Title: Protein abundance in parental SUM159 human breast cancer cells (1 to 194 of 5262)

SUM159 is a human triple-negative breast cancer cell line with mesenchymal-like features. These are the untreated parental cells, sensitive to the BET-protein degrader MZ1, and their whole-cell lysates were profiled by label-free proteomics.

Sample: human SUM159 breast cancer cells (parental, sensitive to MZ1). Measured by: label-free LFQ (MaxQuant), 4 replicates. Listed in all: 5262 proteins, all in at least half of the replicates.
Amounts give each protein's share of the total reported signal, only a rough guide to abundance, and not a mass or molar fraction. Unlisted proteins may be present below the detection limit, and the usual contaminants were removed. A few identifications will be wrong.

Vimentin (VIM): 2.6%; Alpha-enolase (ENO1): 1.4%; Glyceraldehyde-3-phosphate dehydrogenase (GAPDH): 1.4%; Pyruvate kinase PKM (PKM): 1.3%; Histone H4 (H4C1): 1.3%; Myosin-9 (MYH9): 1.2%; Filamin-A (FLNA): 1.1%; Annexin A2 (ANXA2/ANXA2P2): 1%; L-lactate dehydrogenase A chain (LDHA): 0.92%; Heat shock cognate 71 kDa protein (HSPA8): 0.9%; Elongation factor 2 (EEF2): 0.83%; Fatty acid synthase (FASN): 0.81%; Neuroblast differentiation-associated protein AHNAK (AHNAK): 0.77%.
Peptidyl-prolyl cis-trans isomerase A (PPIA): 0.72%; 60 kDa heat shock protein, mitochondrial (HSPD1): 0.69%; Plectin (PLEC): 0.66%; Transketolase (TKT): 0.64%; Endoplasmin (HSP90B1): 0.64%; Elongation factor 1-alpha 1 (EEF1A1/EEF1A1P5): 0.63%; Prelamin-A/C (LMNA): 0.61%; Heat shock protein HSP 90-beta (HSP90AB1): 0.56%; Galectin-1 (LGALS1): 0.55%; Phosphoglycerate kinase 1 (PGK1): 0.54%; Endoplasmic reticulum chaperone BiP (HSPA5): 0.52%; Heat shock protein HSP 90-alpha (HSP90AA1): 0.49%; Nucleolin (NCL): 0.48%.
Ubiquitin-ribosomal protein eS31 fusion protein (RPS27A/UBA52/UBB/…): 0.44%; Fructose-bisphosphate aldolase A (ALDOA): 0.44%; Filamin-B (FLNB): 0.43%; Triosephosphate isomerase (TPI1): 0.42%; Ubiquitin-like modifier-activating enzyme 1 (UBA1): 0.41%; L-lactate dehydrogenase B chain (LDHB): 0.4%; Aldo-keto reductase family 1 member B1 (AKR1B1): 0.4%; Plastin-2 (LCP1): 0.4%; Protein disulfide-isomerase A3 (PDIA3): 0.4%; Cofilin-1 (CFL1): 0.39%; Transgelin-2 (TAGLN2): 0.38%; Protein disulfide-isomerase (P4HB): 0.38%; ATP synthase F(1) complex subunit beta, mitochondrial (ATP5F1B): 0.37%.
Protein S100-A6 (S100A6): 0.36%; ATP synthase F(1) complex subunit alpha, mitochondrial (ATP5F1A): 0.35%; Clathrin heavy chain 1 (CLTC): 0.34%; Heterogeneous nuclear ribonucleoproteins A2/B1 (HNRNPA2B1): 0.34%; Elongation factor 1-gamma (EEF1G): 0.33%; Tubulin beta chain (TUBB): 0.33%; Large ribosomal subunit protein P2 (RPLP2): 0.31%; Peroxiredoxin-1 (PRDX1): 0.3%; Heterogeneous nuclear ribonucleoprotein K (HNRNPK): 0.29%; Annexin A5 (ANXA5): 0.29%; Small ribosomal subunit protein uS3 (RPS3): 0.28%; Fascin (FSCN1): 0.28%; Cytoplasmic dynein 1 heavy chain 1 (DYNC1H1): 0.28%.
Small ribosomal subunit protein uS2 (RPSA): 0.27%; Heterogeneous nuclear ribonucleoprotein U (HNRNPU): 0.27%; Small ribosomal subunit protein uS4 (RPS9): 0.27%; Annexin A1 (ANXA1): 0.27%; Glutathione S-transferase P (GSTP1): 0.26%; 10 kDa heat shock protein, mitochondrial (HSPE1): 0.26%; Alpha-actinin-4 (ACTN4): 0.26%; Vinculin (VCL): 0.26%; Serpin H1 (SERPINH1): 0.26%; T-complex protein 1 subunit theta (CCT8): 0.26%; Small ribosomal subunit protein RACK1 (RACK1): 0.25%; Chloride intracellular channel protein 1 (CLIC1): 0.24%; Large ribosomal subunit protein eL8 (RPL7A): 0.24%.
14-3-3 protein zeta/delta (YWHAZ): 0.24%; Keratin, type II cytoskeletal 7 (KRT7): 0.24%; Heterogeneous nuclear ribonucleoproteins C1/C2 (HNRNPC/HNRNPCL4/HNRNPCL1/…): 0.24%; Nucleophosmin (NPM1): 0.23%; Calmodulin-3 (CALM3/CALM2/CALM1): 0.23%; Transitional endoplasmic reticulum ATPase (VCP): 0.23%; DNA-dependent protein kinase catalytic subunit (PRKDC): 0.22%; Talin-1 (TLN1): 0.22%; Large ribosomal subunit protein uL10 (RPLP0/RPLP0P6): 0.22%; Peptidyl-prolyl cis-trans isomerase B (PPIB): 0.21%; Glucose-6-phosphate isomerase (GPI): 0.21%; T-complex protein 1 subunit beta (CCT2): 0.21%; Heat shock protein beta-1 (HSPB1): 0.21%.
Large ribosomal subunit protein uL4 (RPL4): 0.21%; Stress-70 protein, mitochondrial (HSPA9): 0.21%; Large ribosomal subunit protein uL30 (RPL7): 0.21%; Small ribosomal subunit protein eS8 (RPS8): 0.21%; GTP-binding nuclear protein Ran (RAN): 0.21%; T-complex protein 1 subunit alpha (TCP1): 0.2%; Peroxiredoxin-6 (PRDX6): 0.2%; Large ribosomal subunit protein uL3 (RPL3): 0.2%; Glucose-6-phosphate 1-dehydrogenase (G6PD): 0.2%; Thioredoxin (TXN): 0.2%; Ras GTPase-activating-like protein IQGAP1 (IQGAP1): 0.2%; T-complex protein 1 subunit gamma (CCT3): 0.2%; Phosphoglycerate mutase 1 (PGAM1): 0.2%.
Histone H2B type 1-M (H2BC14/H2BC15/H2BC9/…): 0.19%; Small ribosomal subunit protein uS5 (RPS2): 0.19%; Calreticulin (CALR): 0.19%; Alpha-actinin-1 (ACTN1): 0.19%; Large ribosomal subunit protein eL6 (RPL6): 0.19%; Small ribosomal subunit protein uS9 (RPS16): 0.19%; Heat shock protein 105 kDa (HSPH1): 0.18%; T-complex protein 1 subunit delta (CCT4): 0.18%; Small ribosomal subunit protein uS13 (RPS18): 0.18%; Calnexin (CANX): 0.18%; Staphylococcal nuclease domain-containing protein 1 (SND1): 0.18%; Keratin, type I cytoskeletal 18 (KRT18): 0.17%; Small ribosomal subunit protein eS1 (RPS3A): 0.17%.
X-ray repair cross-complementing protein 6 (XRCC6): 0.17%; Non-selective voltage-gated ion channel VDAC1 (VDAC1): 0.17%; Malate dehydrogenase, mitochondrial (MDH2): 0.17%; T-complex protein 1 subunit epsilon (CCT5): 0.17%; Keratin, type II cytoskeletal 8 (KRT8): 0.17%; Small ribosomal subunit protein eS19 (RPS19): 0.17%; Small ribosomal subunit protein uS15 (RPS13): 0.17%; Neutral alpha-glucosidase AB (GANAB): 0.17%; Elongation factor 1-delta (EEF1D): 0.16%; Small ribosomal subunit protein uS17 (RPS11): 0.16%; Large ribosomal subunit protein eL18 (RPL18): 0.16%; Profilin-1 (PFN1): 0.16%; Tenascin (TNC): 0.16%.
Exportin-2 (CSE1L): 0.16%; Protein disulfide-isomerase A4 (PDIA4): 0.16%; Eukaryotic initiation factor 4A-I (EIF4A1): 0.16%; ATP-citrate synthase (ACLY): 0.16%; X-ray repair cross-complementing protein 5 (XRCC5): 0.16%; ATP synthase peripheral stalk subunit d, mitochondrial (ATP5PD): 0.16%; Dolichyl-diphosphooligosaccharide--protein glycosyltransferase subunit 1 (RPN1): 0.16%; Proliferation-associated protein 2G4 (PA2G4): 0.15%; Large ribosomal subunit protein uL23 (RPL23A): 0.15%; Stress-induced-phosphoprotein 1 (STIP1): 0.15%; Spectrin alpha chain, non-erythrocytic 1 (SPTAN1): 0.15%; Microtubule-associated protein 4 (MAP4): 0.15%; Small ribosomal subunit protein eS4, X isoform (RPS4X): 0.15%.
Inosine-5'-monophosphate dehydrogenase 2 (IMPDH2): 0.14%; Inorganic pyrophosphatase (PPA1): 0.14%; Nucleolar RNA helicase 2 (DDX21): 0.14%; Protein disulfide-isomerase A6 (PDIA6): 0.14%; Myosin light polypeptide 6 (MYL6): 0.14%; T-complex protein 1 subunit eta (CCT7): 0.14%; 6-phosphogluconate dehydrogenase, decarboxylating (PGD): 0.14%; WD repeat-containing protein 1 (WDR1): 0.14%; Elongation factor 1-beta (EEF1B2): 0.14%; Leucine-rich PPR motif-containing protein, mitochondrial (LRPPRC): 0.14%; ATP-dependent RNA helicase A (DHX9): 0.14%; Large ribosomal subunit protein eL13 (RPL13): 0.13%; Heterogeneous nuclear ribonucleoprotein A1 (HNRNPA1/HNRNPA1L2): 0.13%.
T-complex protein 1 subunit zeta (CCT6A): 0.13%; Polyadenylate-binding protein 1 (PABPC1/PABPC3): 0.13%; C-1-tetrahydrofolate synthase, cytoplasmic (MTHFD1): 0.13%; Heterogeneous nuclear ribonucleoprotein M (HNRNPM): 0.13%; Adenosylhomocysteinase (AHCY): 0.13%; Large ribosomal subunit protein uL11 (RPL12): 0.13%; Moesin (MSN): 0.13%; Transferrin receptor protein 1 (TFRC): 0.13%; Rab GDP dissociation inhibitor beta (GDI2): 0.12%; Leucine-rich repeat-containing protein 59 (LRRC59): 0.12%; Tropomyosin alpha-4 chain (TPM4): 0.12%; Parkinson disease protein 7 (PARK7): 0.12%; Prohibitin 1 (PHB1): 0.12%.
Peroxiredoxin-2 (PRDX2): 0.12%; Coatomer subunit alpha (COPA): 0.12%; Amino acid transporter heavy chain SLC3A2 (SLC3A2): 0.12%; Cytoskeleton-associated protein 4 (CKAP4): 0.12%; ATP-dependent RNA helicase DDX3X (DDX3X/DDX3Y): 0.12%; Bifunctional glutamate/proline--tRNA ligase (EPRS1): 0.12%; Nicotinamide phosphoribosyltransferase (NAMPT): 0.12%; Bifunctional phosphoribosylaminoimidazole carboxylase/phosphoribosylaminoimidazole succinocarboxamide synthetase (PAICS): 0.12%; Small ribosomal subunit protein eS25 (RPS25): 0.12%; Adenylyl cyclase-associated protein 1 (CAP1): 0.12%; Calumenin (CALU): 0.12%; NAD(P)H dehydrogenase [quinone] 1 (NQO1): 0.11%; 14-3-3 protein epsilon (YWHAE): 0.11%.
Eukaryotic translation initiation factor 2 subunit 3 (EIF2S3/EIF2S3B): 0.11%; Major vault protein (MVP): 0.11%; ATP-dependent 6-phosphofructokinase, platelet type (PFKP): 0.11%; Rho GDP-dissociation inhibitor 1 (ARHGDIA): 0.11%; Proteasome subunit alpha type-7 (PSMA7): 0.11%; Protein S100-A11 (S100A11): 0.11%; Nucleoside diphosphate kinase B (NME2/NME2P1): 0.11%; Large ribosomal subunit protein eL27 (RPL27): 0.11%; Interleukin enhancer-binding factor 3 (ILF3): 0.11%; Splicing factor, proline- and glutamine-rich (SFPQ): 0.11%; Small ribosomal subunit protein eS7 (RPS7): 0.11%; Annexin A6 (ANXA6): 0.11%; Superoxide dismutase [Mn], mitochondrial (SOD2): 0.11%.
Non-selective voltage-gated ion channel VDAC2 (VDAC2): 0.11%; Serine hydroxymethyltransferase, mitochondrial (SHMT2): 0.11%; Large ribosomal subunit protein uL1 (RPL10A): 0.11%; Prohibitin-2 (PHB2): 0.11%; Translationally-controlled tumor protein (TPT1): 0.11%; Threonine--tRNA ligase 1, cytoplasmic (TARS1): 0.11%; Matrin-3 (MATR3): 0.1%; Proteasome activator complex subunit 1 (PSME1): 0.1%; Heterogeneous nuclear ribonucleoprotein D0 (HNRNPD): 0.1%; Spectrin beta chain, non-erythrocytic 1 (SPTBN1): 0.1%; Large ribosomal subunit protein uL2 (RPL8): 0.1%; Large ribosomal subunit protein uL18 (RPL5): 0.1%.

Vimentin heads the list, as expected for a mesenchymal-like line. Glycolytic enzymes, chaperones, translation factors and large cytoskeletal scaffolds such as filamin-A, plectin and AHNAK make up most of the rest.